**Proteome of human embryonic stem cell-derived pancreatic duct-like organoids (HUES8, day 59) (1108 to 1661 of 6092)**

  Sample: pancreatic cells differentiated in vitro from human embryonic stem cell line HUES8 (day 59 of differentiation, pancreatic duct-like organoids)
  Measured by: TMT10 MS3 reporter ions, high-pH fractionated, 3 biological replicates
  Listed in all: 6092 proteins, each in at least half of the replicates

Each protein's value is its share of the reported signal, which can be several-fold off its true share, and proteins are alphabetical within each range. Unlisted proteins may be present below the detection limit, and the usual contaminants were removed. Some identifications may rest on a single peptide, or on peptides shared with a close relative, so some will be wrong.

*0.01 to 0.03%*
  ABHD11 – sn-1-specific diacylglycerol lipase ABHD11
  ACP1 – Low molecular weight phosphotyrosine protein phosphatase
  ACTB – Actin, cytoplasmic 1
  ACTL6A – Actin-like protein 6A
  ADD1 – Alpha-adducin
  ADNP – Activity-dependent neuroprotector homeobox protein
  ADRM1 – Proteasomal ubiquitin receptor ADRM1
  ADSL – Adenylosuccinate lyase
  ADSS
  AGPS – Alkyldihydroxyacetonephosphate synthase, peroxisomal
  AHSA1 – Activator of 90 kDa heat shock protein ATPase homolog 1
  AIMP2 – Aminoacyl tRNA synthase complex-interacting multifunctional protein 2
  AKR1B10 – Aldo-keto reductase family 1 member B10
  AKR7A2 – Aflatoxin B1 aldehyde reductase member 2
  ALDH1A2 – Retinal dehydrogenase 2
  ALDH1B1 – Aldehyde dehydrogenase X, mitochondrial
  ALDH4A1 – Delta-1-pyrroline-5-carboxylate dehydrogenase, mitochondrial
  ALDOC – Fructose-bisphosphate aldolase C
  AMPD2 – AMP deaminase 2
  ANKFY1 – Rabankyrin-5
  ANXA7 – Annexin A7
  AP1M2 – AP-1 complex subunit mu-2
  AP3D1 – AP-3 complex subunit delta-1
  APMAP – Adipocyte plasma membrane-associated protein
  APOA1BP
  APPL2 – DCC-interacting protein 13-beta
  ARF5 – ADP-ribosylation factor 5
  ARFIP1 – Arfaptin-1
  ARGLU1 – Arginine and glutamate-rich protein 1
  ARHGAP1 – Rho GTPase-activating protein 1
  ARHGEF1 – Rho guanine nucleotide exchange factor 1
  ARHGEF2 – Rho guanine nucleotide exchange factor 2
  ARID1A – AT-rich interactive domain-containing protein 1A
  ARID3A – AT-rich interactive domain-containing protein 3A
  ARMT1 – Damage-control phosphatase ARMT1
  ARPC5 – Actin-related protein 2/3 complex subunit 5
  ARPC5L – Actin-related protein 2/3 complex subunit 5-like protein
  ASL – Argininosuccinate lyase
  ASNA1
  ATAD3A – ATPase family AAA domain-containing protein 3A
  ATOX1 – Copper transport protein ATOX1
  ATP2B1 – Plasma membrane calcium-transporting ATPase 1
  ATP5E
  ATP5I
  ATP5L
  ATP6V0D1 – V-type proton ATPase subunit d 1
  ATXN10 – Ataxin-10
  BAG6 – Large proline-rich protein BAG6
  BASP1 – Brain acid soluble protein 1
  BDH2 – Dehydrogenase/reductase SDR family member 6
  BLVRB – Flavin reductase (NADPH)
  BRD4 – Bromodomain-containing protein 4
  BTF3 – Transcription factor BTF3
  BUD31 – Protein BUD31 homolog
  BZW2 – eIF5-mimic protein 1
  C1QBP – Complement component 1 Q subcomponent-binding protein, mitochondrial
  CA2 – Carbonic anhydrase 2
  CA4 – Carbonic anhydrase 4
  CALM2 – Calmodulin-2
  CAPN2 – Calpain-2 catalytic subunit
  CAPNS1 – Calpain small subunit 1
  CAPZA2 – F-actin-capping protein subunit alpha-2
  CARM1 – Histone-arginine methyltransferase CARM1
  CASK – Peripheral plasma membrane protein CASK
  CASP3 – Caspase-3
  CASP6 – Caspase-6
  CBR1 – Carbonyl reductase [NADPH] 1
  CCDC124 – Coiled-coil domain-containing protein 124
  CCDC58
  CDC42BPB – Serine/threonine-protein kinase MRCK beta
  CDC73 – Parafibromin
  CDH1 – Cadherin-1
  CELF1 – CUGBP Elav-like family member 1
  CHERP – Calcium homeostasis endoplasmic reticulum protein
  CHID1 – Chitinase domain-containing protein 1
  CHMP1B – Charged multivesicular body protein 1b
  CHMP2B – Charged multivesicular body protein 2b
  CHMP5 – Charged multivesicular body protein 5
  CIAPIN1 – Anamorsin
  CKMT1A – Creatine kinase U-type, mitochondrial
  CLIP1 – CAP-Gly domain-containing linker protein 1
  CLTB – Clathrin light chain B
  CMAS – N-acylneuraminate cytidylyltransferase
  CNOT1 – CCR4-NOT transcription complex subunit 1
  CNPY3 – Protein canopy homolog 3
  COPE – Coatomer subunit epsilon
  COPS2 – COP9 signalosome complex subunit 2
  COPS5 – COP9 signalosome complex subunit 5
  COPS6 – COP9 signalosome complex subunit 6
  COPZ1 – Coatomer subunit zeta-1
  COX4I1 – Cytochrome c oxidase subunit 4 isoform 1, mitochondrial
  COX6B1 – Cytochrome c oxidase subunit 6B1
  CPSF6 – Cleavage and polyadenylation specificity factor subunit 6
  CPSF7 – Cleavage and polyadenylation specificity factor subunit 7
  CPT2 – Carnitine O-palmitoyltransferase 2, mitochondrial
  CRABP2 – Cellular retinoic acid-binding protein 2
  CRELD2 – Protein disulfide isomerase CRELD2
  CRK – Adapter molecule crk
  CRKL – Crk-like protein
  CSNK2B – Casein kinase II subunit beta
  CSRP1 – Cysteine and glycine-rich protein 1
  CSTF2T – Cleavage stimulation factor subunit 2 tau variant
  CTPS2 – CTP synthase 2
  CTSE – Cathepsin E
  CTSH – Pro-cathepsin H
  CYB5A – Cytochrome b5
  CYFIP1 – Cytoplasmic FMR1-interacting protein 1
  DCTPP1 – dCTP pyrophosphatase 1
  DDOST – Dolichyl-diphosphooligosaccharide--protein glycosyltransferase 48 kDa subunit
  DDT – D-dopachrome decarboxylase
  DDX18 – ATP-dependent RNA helicase DDX18
  DDX21 – Nucleolar RNA helicase 2
  DFFA – DNA fragmentation factor subunit alpha
  DHX30 – ATP-dependent RNA helicase DHX30
  DIABLO – Diablo IAP-binding mitochondrial protein
  DIS3 – Exosome complex exonuclease RRP44
  DNAJC7 – DnaJ homolog subfamily C member 7
  DNAJC9 – DnaJ homolog subfamily C member 9
  DOCK7 – Dedicator of cytokinesis protein 7
  DUSP3 – Dual specificity protein phosphatase 3
  DYNC1LI1 – Cytoplasmic dynein 1 light intermediate chain 1
  DYNLL1 – Dynein light chain 1, cytoplasmic
  EDF1 – Endothelial differentiation-related factor 1
  EHD1 – EH domain-containing protein 1
  EIF1 – Eukaryotic translation initiation factor 1
  EIF3G – Eukaryotic translation initiation factor 3 subunit G
  EIF3H – Eukaryotic translation initiation factor 3 subunit H
  EIF3K – Eukaryotic translation initiation factor 3 subunit K
  EIF4A2 – Eukaryotic initiation factor 4A-II
  EIF4G3 – Eukaryotic translation initiation factor 4 gamma 3
  EIF6 – Eukaryotic translation initiation factor 6
  ENAH – Protein enabled homolog
  ENY2 – Transcription and mRNA export factor ENY2
  ESRP1 – Epithelial splicing regulatory protein 1
  ETHE1 – Persulfide dioxygenase ETHE1, mitochondrial
  EWSR1 – RNA-binding protein EWS
  EXOC7 – Exocyst complex component 7
  FAF2 – FAS-associated factor 2
  FAHD1 – Oxaloacetate tautomerase FAHD1, mitochondrial
  FAM49B
  FAM98B – Protein FAM98B
  FARSA – Phenylalanine--tRNA ligase alpha subunit
  FAU – Ubiquitin-like FUBI-ribosomal protein eS30 fusion protein
  FBLIM1 – Filamin-binding LIM protein 1
  FEN1 – Flap endonuclease 1
  FERMT2 – Fermitin family homolog 2
  FKBP1A – Peptidyl-prolyl cis-trans isomerase FKBP1A
  FKBP9 – Peptidyl-prolyl cis-trans isomerase FKBP9
  FLNC – Filamin-C
  FLOT1 – Flotillin-1
  FMR1 – Fragile X messenger ribonucleoprotein 1
  FTO – Alpha-ketoglutarate-dependent dioxygenase FTO
  G3BP2 – Ras GTPase-activating protein-binding protein 2
  GAA – Lysosomal alpha-glucosidase
  GALE – UDP-glucose 4-epimerase
  GALNT2 – Polypeptide N-acetylgalactosaminyltransferase 2
  GALNT7 – N-acetylgalactosaminyltransferase 7
  GAR1 – H/ACA ribonucleoprotein complex subunit 1
  GBA
  GCA – Grancalcin
  GCC2 – GRIP and coiled-coil domain-containing protein 2
  GMFB – Glia maturation factor beta
  GMPPB – Mannose-1-phosphate guanylyltransferase catalytic subunit beta
  GNAI2 – Guanine nucleotide-binding protein G(i) subunit alpha-2
  GNAS
  GNB2 – Guanine nucleotide-binding protein G(I)/G(S)/G(T) subunit beta-2
  GOLGA2 – Golgin subfamily A member 2
  GOLGA4 – Golgin subfamily A member 4
  GOLM1 – Golgi membrane protein 1
  GORASP2 – Golgi reassembly-stacking protein 2
  GPAA1 – GPI-anchor transamidase component GPAA1
  GRHPR – Glyoxylate reductase/hydroxypyruvate reductase
  GRIPAP1 – GRIP1-associated protein 1
  GRPEL1 – GrpE protein homolog 1, mitochondrial
  GSS – Glutathione synthetase
  GSTM2 – Glutathione S-transferase Mu 2
  H1F0
  HAGH – Hydroxyacylglutathione hydrolase, mitochondrial
  HDAC2 – Histone deacetylase 2
  HDGFRP2
  HDGFRP3
  HEBP2 – Heme-binding protein 2
  HK2 – Hexokinase-2
  HMGA1 – High mobility group protein HMG-I/HMG-Y
  HMGN1 – Non-histone chromosomal protein HMG-14
  HMGN2 – Non-histone chromosomal protein HMG-17
  HN1
  HN1L
  HNRPLL
  HP1BP3 – Heterochromatin protein 1-binding protein 3
  HPRT1 – Hypoxanthine-guanine phosphoribosyltransferase
  HSD17B12 – Very-long-chain 3-oxoacyl-CoA reductase
  HSP90AB2P – Putative heat shock protein HSP 90-beta 2
  IK – Protein Red
  ILK – Scaffold protein ILK
  IMPA1 – Inositol monophosphatase 1
  IQGAP2 – Ras GTPase-activating-like protein IQGAP2
  ITPR3 – Inositol 1,4,5-trisphosphate-gated calcium channel ITPR3
  IVD – Isovaleryl-CoA dehydrogenase, mitochondrial
  KATNAL2 – Katanin p60 ATPase-containing subunit A-like 2
  KDM1A – Lysine-specific histone demethylase 1A
  KIAA1217 – Sickle tail protein homolog
  KIF2A – Kinesin-like protein KIF2A
  LAMC2 – Laminin subunit gamma-2
  LARP1 – La-related protein 1
  LEPRE1
  LRRC16A
  LRRC40 – Leucine-rich repeat-containing protein 40
  LRRFIP1 – Leucine-rich repeat flightless-interacting protein 1
  LSM8 – U6 snRNA-associated Sm-like protein LSm8
  LUC7L3 – Luc7-like protein 3
  MAGED2 – Melanoma-associated antigen D2
  MAP1S – Microtubule-associated protein 1S
  MAPRE2 – Microtubule-associated protein RP/EB family member 2
  MAT2B – Methionine adenosyltransferase 2 subunit beta
  MCTS1 – Malignant T-cell-amplified sequence 1
  MDN1 – Midasin
  ME2 – NAD-dependent malic enzyme, mitochondrial
  MIA3 – Transport and Golgi organization protein 1 homolog
  MMP1 – Interstitial collagenase
  MOGS – Mannosyl-oligosaccharide glucosidase
  MPP6
  MRE11A
  MRPL12 – Large ribosomal subunit protein bL12m
  MRPL39 – Large ribosomal subunit protein mL39
  MT-CO2 – Cytochrome c oxidase subunit 2
  MTPN – Myotrophin
  MUT
  MYEF2 – Myelin expression factor 2
  MYO18A
  NAA50 – N-alpha-acetyltransferase 50
  NAE1 – NEDD8-activating enzyme E1 regulatory subunit
  NAGK – N-acetyl-D-glucosamine kinase
  NANS – N-acetylneuraminate-9-phosphate synthase
  NCKAP1 – Nck-associated protein 1
  NDUFA2 – NADH dehydrogenase [ubiquinone] 1 alpha subcomplex subunit 2
  NDUFA5 – NADH dehydrogenase [ubiquinone] 1 alpha subcomplex subunit 5
  NDUFS6 – NADH dehydrogenase [ubiquinone] iron-sulfur protein 6, mitochondrial
  NDUFV2 – NADH dehydrogenase [ubiquinone] flavoprotein 2, mitochondrial
  NEDD8-MDP1
  NEK9 – Serine/threonine-protein kinase Nek9
  NES – Nestin
  NHLRC2 – NHL repeat-containing protein 2
  NHP2L1
  NIT2 – Omega-amidase NIT2
  NLN – Neurolysin, mitochondrial
  NMT1 – Glycylpeptide N-tetradecanoyltransferase 1
  NNMT – Nicotinamide N-methyltransferase
  NNT – NAD(P) transhydrogenase, mitochondrial
  NOP58 – Nucleolar protein 58
  NRD1
  NSFL1C – NSFL1 cofactor p47
  NUP133 – Nuclear pore complex protein Nup133
  NUP153 – Nuclear pore complex protein Nup153
  NUP155 – Nuclear pore complex protein Nup155
  NUP214 – Nuclear pore complex protein Nup214
  NUP50 – Nuclear pore complex protein Nup50
  NUP98 – Nuclear pore complex protein Nup98-Nup96
  NXF1 – Nuclear RNA export factor 1
  NXN – Nucleoredoxin
  OAT – Ornithine aminotransferase, mitochondrial
  OGT – UDP-N-acetylglucosamine--peptide N-acetylglucosaminyltransferase 110 kDa subunit
  OS9 – Protein OS-9
  OXSR1 – Serine/threonine-protein kinase OSR1
  P4HA2 – Prolyl 4-hydroxylase subunit alpha-2
  PBDC1 – Protein PBDC1
  PC – Pyruvate carboxylase, mitochondrial
  PCYOX1 – Prenylcysteine oxidase 1
  PDCD11 – Protein RRP5 homolog
  PDS5A – Sister chromatid cohesion protein PDS5 homolog A
  PEPD – Xaa-Pro dipeptidase
  PFAS – Phosphoribosylformylglycinamidine synthase
  PFDN2 – Prefoldin subunit 2
  PGAM5 – Serine/threonine-protein phosphatase PGAM5, mitochondrial
  PGP – Glycerol-3-phosphate phosphatase
  PGRMC2 – Membrane-associated progesterone receptor component 2
  PHF6 – PHD finger protein 6
  PICALM – Phosphatidylinositol-binding clathrin assembly protein
  PIP4K2C – Phosphatidylinositol 5-phosphate 4-kinase type-2 gamma
  PITPNA – Phosphatidylinositol transfer protein alpha isoform
  PKP3 – Plakophilin-3
  PLAA – Phospholipase A-2-activating protein
  PLCD1 – 1-phosphatidylinositol 4,5-bisphosphate phosphodiesterase delta-1
  PMM2 – Phosphomannomutase 2
  PMPCA – Mitochondrial-processing peptidase subunit alpha
  PNPT1 – Polyribonucleotide nucleotidyltransferase 1, mitochondrial
  POFUT2 – GDP-fucose protein O-fucosyltransferase 2
  PPCS – Phosphopantothenate--cysteine ligase
  PPIF – Peptidyl-prolyl cis-trans isomerase F, mitochondrial
  PPIH – Peptidyl-prolyl cis-trans isomerase H
  PPM1B – Protein phosphatase 1B
  PPME1 – Protein phosphatase methylesterase 1
  PPP1R7 – Protein phosphatase 1 regulatory subunit 7
  PPP2CA – Serine/threonine-protein phosphatase 2A catalytic subunit alpha isoform
  PPP2R4
  PPP6C – Serine/threonine-protein phosphatase 6 catalytic subunit
  PRKACA – cAMP-dependent protein kinase catalytic subunit alpha
  PROSC
  PRPF31 – U4/U6 small nuclear ribonucleoprotein Prp31
  PRPF4 – U4/U6 small nuclear ribonucleoprotein Prp4
  PSMD12 – 26S proteasome non-ATPase regulatory subunit 12
  PSME3 – Proteasome activator complex subunit 3
  PTMS – Parathymosin
  PTPN23 – Tyrosine-protein phosphatase non-receptor type 23
  PUM1 – Pumilio homolog 1
  PXDN – Peroxidasin homolog
  PYCR1 – Pyrroline-5-carboxylate reductase 1, mitochondrial
  PYGL – Glycogen phosphorylase, liver form
  RAB18 – Ras-related protein Rab-18
  RAB1B – Ras-related protein Rab-1B
  RAB5C – Ras-related protein Rab-5C
  RABGAP1 – Rab GTPase-activating protein 1
  RAE1 – mRNA export factor RAE1
  RAI14 – Ankycorbin
  RALA – Ras-related protein Ral-A
  RBM12 – RNA-binding protein 12
  RBM22 – Pre-mRNA-splicing factor RBM22
  RBM26 – RNA-binding protein 26
  RBM3 – RNA-binding protein 3
  RBM39 – RNA-binding protein 39
  RBM47 – RNA-binding protein 47
  RCC1 – Regulator of chromosome condensation
  RECQL – ATP-dependent DNA helicase Q1
  REEP5 – Receptor expression-enhancing protein 5
  RHPN2 – Rhophilin-2
  RMDN1 – Regulator of microtubule dynamics protein 1
  RNMT – mRNA cap guanine-N(7) methyltransferase
  RNPS1 – RNA-binding protein with serine-rich domain 1
  ROCK2 – Rho-associated protein kinase 2
  RPL14 – Large ribosomal subunit protein eL14
  RPL37A – Large ribosomal subunit protein eL43
  RPS15 – Small ribosomal subunit protein uS19
  RPS28 – Small ribosomal subunit protein eS28
  RPS6KA1 – Ribosomal protein S6 kinase alpha-1
  RSL1D1 – Ribosomal L1 domain-containing protein 1
  RTCA – RNA 3'-terminal phosphate cyclase
  RTF1 – RNA polymerase-associated protein RTF1 homolog
  RTN4 – Reticulon-4
  RUFY1 – RUN and FYVE domain-containing protein 1
  SART1 – U4/U6.U5 tri-snRNP-associated protein 1
  SBDS – Ribosome maturation protein SBDS
  SCARB2 – Lysosome membrane protein 2
  SDF2 – Stromal cell-derived factor 2
  SDF2L1 – Stromal cell-derived factor 2-like protein 1
  SEC13 – Protein SEC13 homolog
  SEC16A – Protein transport protein Sec16A
  SELENOF – Selenoprotein F
  SF1 – Splicing factor 1
  SF3B5 – Splicing factor 3B subunit 5
  SF3B6 – Splicing factor 3B subunit 6
  SH3BGRL – Adapter SH3BGRL
  SH3GL1 – Endophilin-A2
  SH3GLB2 – Endophilin-B2
  SH3PXD2B – SH3 and PX domain-containing protein 2B
  SLC25A13 – Electrogenic aspartate/glutamate antiporter SLC25A13, mitochondrial
  SLIRP – SRA stem-loop-interacting RNA-binding protein, mitochondrial
  SMAP – Small acidic protein
  SMARCC2 – SWI/SNF complex subunit SMARCC2
  SMARCE1 – SWI/SNF-related matrix-associated actin-dependent regulator of chromatin subfamily E member 1
  SMC2 – Structural maintenance of chromosomes protein 2
  SMC4 – Structural maintenance of chromosomes protein 4
  SMU1 – WD40 repeat-containing protein SMU1
  SNRNP40 – U5 small nuclear ribonucleoprotein 40 kDa protein
  SNX1 – Sorting nexin-1
  SNX12 – Sorting nexin-12
  SNX3 – Sorting nexin-3
  SPAG9 – C-Jun-amino-terminal kinase-interacting protein 4
  SPARC – SPARC
  SPINK1 – Serine protease inhibitor Kazal-type 1
  SPTLC1 – Serine palmitoyltransferase 1
  SRC – Proto-oncogene tyrosine-protein kinase Src
  SRM – Spermidine synthase
  SRRM2 – Serine/arginine repetitive matrix protein 2
  STARD10 – START domain-containing protein 10
  STAU1 – Double-stranded RNA-binding protein Staufen homolog 1
  STK26 – Serine/threonine-protein kinase 26
  STMN2 – Stathmin-2
  STXBP2 – Syntaxin-binding protein 2
  STXBP3 – Syntaxin-binding protein 3
  SUMO1 – Small ubiquitin-related modifier 1
  SUPT5H – Transcription elongation factor SPT5
  SUPT6H – Transcription elongation factor SPT6
  TBCB – Tubulin-folding cofactor B
  THUMPD1 – THUMP domain-containing protein 1
  TIMM13 – Mitochondrial import inner membrane translocase subunit Tim13
  TIMM44 – Mitochondrial import inner membrane translocase subunit TIM44
  TIPRL – TIP41-like protein
  TM9SF3 – Transmembrane 9 superfamily member 3
  TMA7 – Translation machinery-associated protein 7
  TMED2 – Transmembrane emp24 domain-containing protein 2
  TMED4 – Transmembrane emp24 domain-containing protein 4
  TMED7 – Transmembrane emp24 domain-containing protein 7
  TMED9 – Transmembrane emp24 domain-containing protein 9
  TMPO
  TP53I3 – Quinone oxidoreductase PIG3
  TPM2 – Tropomyosin beta chain
  TPP1 – Tripeptidyl-peptidase 1
  TRIM25 – E3 ubiquitin/ISG15 ligase TRIM25
  TRIP10 – Cdc42-interacting protein 4
  TRNT1 – CCA tRNA nucleotidyltransferase 1, mitochondrial
  TSFM – Elongation factor Ts, mitochondrial
  TSNAX – Translin-associated protein X
  TTC1 – Tetratricopeptide repeat protein 1
  TTC37
  TUBB2A – Tubulin beta-2A chain
  TUBB8 – Tubulin beta-8 chain
  UBA3 – NEDD8-activating enzyme E1 catalytic subunit
  UBE2D3 – Ubiquitin-conjugating enzyme E2 D3
  UBE2M – NEDD8-conjugating enzyme Ubc12
  UBE2V2 – Ubiquitin-conjugating enzyme E2 variant 2
  UBE2Z – Ubiquitin-conjugating enzyme E2 Z
  UBE3A – Ubiquitin-protein ligase E3A
  UCHL5 – Ubiquitin carboxyl-terminal hydrolase isozyme L5
  UFC1 – Ubiquitin-fold modifier-conjugating enzyme 1
  UFD1L
  UMPS – Uridine 5'-monophosphate synthase
  UQCRFS1 – Cytochrome b-c1 complex subunit Rieske, mitochondrial
  USP10 – Ubiquitin carboxyl-terminal hydrolase 10
  USP47 – Ubiquitin carboxyl-terminal hydrolase 47
  UTS2 – Urotensin-2
  VPS13C – Intermembrane lipid transfer protein VPS13C
  VPS52 – Vacuolar protein sorting-associated protein 52 homolog
  WDR18 – WD repeat-containing protein 18
  WDR61
  XPO7 – Exportin-7
  YBX1 – Y-box-binding protein 1
  YKT6 – Synaptobrevin homolog YKT6
  YLPM1 – YLP motif-containing protein 1
  ZFR – Zinc finger RNA-binding protein
  ZNF638 – Zinc finger protein 638

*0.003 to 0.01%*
  AASDHPPT – L-aminoadipate-semialdehyde dehydrogenase-phosphopantetheinyl transferase
  ABAT – 4-aminobutyrate aminotransferase, mitochondrial
  ACOT1 – Acyl-coenzyme A thioesterase 1
  ACSS2 – Acetyl-coenzyme A synthetase, cytoplasmic
  ACY1 – Aminoacylase-1
  ADD3 – Gamma-adducin
  ADK – Adenosine kinase
  ADPRHL2
  ALAD – Delta-aminolevulinic acid dehydratase
  ALYREF – THO complex subunit 4
  ARFGAP2 – ADP-ribosylation factor GTPase-activating protein 2
  ASH2L – Set1/Ash2 histone methyltransferase complex subunit ASH2
  ASMTL – Probable bifunctional dTTP/UTP pyrophosphatase/methyltransferase protein
  ATP5F1
  ATP6V1H – V-type proton ATPase subunit H
  BSG – Basigin
  CARHSP1 – Calcium-regulated heat-stable protein 1
  CDK11B – Cyclin-dependent kinase 11B
  CDV3 – Protein CDV3 homolog
  CFL2 – Cofilin-2
  COL4A3BP
  CORO7 – Coronin-7
  COX6C – Cytochrome c oxidase subunit 6C
  CROCC – Rootletin
  CRTAP – Cartilage-associated protein
  CSNK1A1 – Casein kinase I isoform alpha
  CSTF1 – Cleavage stimulation factor subunit 1
  CSTF3 – Cleavage stimulation factor subunit 3
  CTBP1 – C-terminal-binding protein 1
  CTR9 – RNA polymerase-associated protein CTR9 homolog
  CUL1 – Cullin-1
  CUTA – Protein CutA
  DAK
  DAZAP1 – DAZ-associated protein 1
  DSC2 – Desmocollin-2
  ECI2 – Enoyl-CoA delta isomerase 2
  ERLIN1 – Erlin-1
  EXOC1 – Exocyst complex component 1
  EXOC4 – Exocyst complex component 4
  FARP1 – FERM, ARHGEF and pleckstrin domain-containing protein 1
  FBXO2 – F-box only protein 2
  FUCA2 – Plasma alpha-L-fucosidase
  GBAS
  GLA – Alpha-galactosidase A
  GM2A – Ganglioside GM2 activator
  GMPPA – Mannose-1-phosphate guanylyltransferase regulatory subunit alpha
  GNL1 – Guanine nucleotide-binding protein-like 1
  GNL3 – Guanine nucleotide-binding protein-like 3
  GTF2F2 – General transcription factor IIF subunit 2
  H1FX
  HDHD3 – Haloacid dehalogenase-like hydrolase domain-containing protein 3
  ILKAP – Integrin-linked kinase-associated serine/threonine phosphatase 2C
  ILVBL – 2-hydroxyacyl-CoA lyase 2
  IPO4 – Importin-4
  KDM3B – Lysine-specific demethylase 3B
  KPNA6 – Importin subunit alpha-7
  LETM1 – Mitochondrial proton/calcium exchanger protein
  LIN7C – Protein lin-7 homolog C
  LLGL2 – LLGL scribble cell polarity complex component 2
  LSM4 – U6 snRNA-associated Sm-like protein LSm4
  LYPLA1 – Acyl-protein thioesterase 1
  MAP7 – Ensconsin
  MGEA5
  MLEC – Malectin
  MRTO4 – mRNA turnover protein 4 homolog
  MTA1 – Metastasis-associated protein MTA1
  MTA2 – Metastasis-associated protein MTA2
  MTCH2 – Mitochondrial carrier homolog 2
  MTHFD2 – Bifunctional methylenetetrahydrofolate dehydrogenase/cyclohydrolase, mitochondrial
  MYL1 – Myosin light chain 1/3, skeletal muscle isoform
  NAA10 – N-alpha-acetyltransferase 10
  NCOA5 – Nuclear receptor coactivator 5
  NID1 – Nidogen-1
  PAIP1 – Polyadenylate-binding protein-interacting protein 1
  PBRM1 – Protein polybromo-1
  PCYT2 – Ethanolamine-phosphate cytidylyltransferase
  PDHX – Pyruvate dehydrogenase protein X component, mitochondrial
  PLOD3 – Multifunctional procollagen lysine hydroxylase and glycosyltransferase LH3
  PMPCB – Mitochondrial-processing peptidase subunit beta
  PPAT – Amidophosphoribosyltransferase
  PPIC – Peptidyl-prolyl cis-trans isomerase C
  PSMD10 – 26S proteasome non-ATPase regulatory subunit 10
  PSMD5 – 26S proteasome non-ATPase regulatory subunit 5
  PSMD9 – 26S proteasome non-ATPase regulatory subunit 9
  PTPN12 – Tyrosine-protein phosphatase non-receptor type 12
  RAB3GAP1 – Rab3 GTPase-activating protein catalytic subunit
  RBM10
  REXO2 – Oligoribonuclease, mitochondrial
  RNF20 – E3 ubiquitin-protein ligase BRE1A
  RPN2 – Dolichyl-diphosphooligosaccharide--protein glycosyltransferase subunit 2
  RPRD1B – Regulation of nuclear pre-mRNA domain-containing protein 1B
  RPS27 – Small ribosomal subunit protein eS27
  RRM1 – Ribonucleoside-diphosphate reductase large subunit
  RSF1 – Remodeling and spacing factor 1
  RSU1 – Ras suppressor protein 1
  SARG – Specifically androgen-regulated gene protein
  SARS2 – Serine--tRNA ligase, mitochondrial
  SEH1L – Nucleoporin SEH1
  SERPINB5 – Serpin B5
  SF3A2 – Splicing factor 3A subunit 2
  SH3GLB1 – Endophilin-B1
  SLTM – SAFB-like transcription modulator
  SNX5 – Sorting nexin-5
  SOD2 – Superoxide dismutase [Mn], mitochondrial
  SPCS3 – Signal peptidase complex subunit 3
  SVIL – Supervillin
  SYAP1 – Synapse-associated protein 1
  SYMPK – Symplekin
  TRA2A – Transformer-2 protein homolog alpha
  TSG101 – Tumor susceptibility gene 101 protein
  TSTD1 – Thiosulfate:glutathione sulfurtransferase
  TTLL12 – Tubulin--tyrosine ligase-like protein 12
  TWF1 – Twinfilin-1
  UBFD1 – Ubiquitin domain-containing protein UBFD1
  UBLCP1 – Ubiquitin-like domain-containing CTD phosphatase 1
  UBXN1 – UBX domain-containing protein 1
  UQCRH – Cytochrome b-c1 complex subunit 6, mitochondrial
  VAPB – Vesicle-associated membrane protein-associated protein B/C
  WBP11 – WW domain-binding protein 11
  WDR5 – WD repeat-containing protein 5
  WIBG
  ZC3H18 – Zinc finger CCCH domain-containing protein 18
  ZNF207 – BUB3-interacting and GLEBS motif-containing protein ZNF207
  ZNF326 – DBIRD complex subunit ZNF326